## Metabolites identified in Nicotiana benthamiana leaves transiently expressing kava kavalactone-pathway genes (conditions pooled)

Kava genes were expressed in Nicotiana benthamiana leaves by agroinfiltration, alone or in combination. The genes were styrylpyrone synthase (PmSPS1), the kavalactone O-methyltransferase KOMT1, and the cytochrome P450 CYP719A26, which is thought to form the methylenedioxy bridge found in some kavalactones. One set of leaves was also fed deuterated cinnamic acid to trace the pathway's substrate. This list pools all of these conditions.

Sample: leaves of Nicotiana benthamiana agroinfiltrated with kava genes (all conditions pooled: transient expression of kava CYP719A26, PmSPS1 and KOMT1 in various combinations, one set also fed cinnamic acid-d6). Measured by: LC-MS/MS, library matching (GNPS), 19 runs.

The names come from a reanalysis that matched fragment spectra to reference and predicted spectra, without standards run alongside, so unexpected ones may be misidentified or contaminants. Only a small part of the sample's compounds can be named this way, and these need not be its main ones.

- Anatabine  found in 19 of 19 runs
- Chlorogenic acid  found in 19 of 19 runs
- Citric acid  found in 19 of 19 runs
- Glutamic acid  found in 19 of 19 runs
- N-Formylkynurenine  found in 19 of 19 runs
- Pantothenic acid  found in 19 of 19 runs
- Spermidine  found in 19 of 19 runs
- Tyrosine  found in 19 of 19 runs
- Feruloyltyramine  found in 18 of 19 runs
- Quinic acid  found in 18 of 19 runs
- Glutamine  found in 17 of 19 runs
- Methionine  found in 14 of 19 runs
- Feruloylputrescine  found in 13 of 19 runs
- Kynurenine  found in 11 of 19 runs
- Yangonin  found in 11 of 19 runs
- Aspartic acid  found in 10 of 19 runs
- Dihydroactinidiolide  found in 10 of 19 runs
- S-Methylmethionine  found in 7 of 19 runs
- Asp-Phe  found in 6 of 19 runs
- Choline  found in 5 of 19 runs
- Spermine  found in 5 of 19 runs
- Caffeoylputrescine  found in 4 of 19 runs
- Caffeoylquinic acid  found in 4 of 19 runs
- Desmethoxyyangonin  found in 4 of 19 runs
- 3,4-Dimethoxycinnamic acid  found in 3 of 19 runs
- Riboflavin  found in 3 of 19 runs
- Arginine  found in 2 of 19 runs
- Loliolide  found in 2 of 19 runs

Besides the usual Nicotiana metabolites, such as anatabine, chlorogenic acid and hydroxycinnamoyl amides, the kavalactones yangonin and desmethoxyyangonin were identified in part of the runs. These are the methylated styrylpyrones expected from SPS and KOMT1 activity. Because different gene combinations are pooled here, their detection cannot be assigned to any single construct.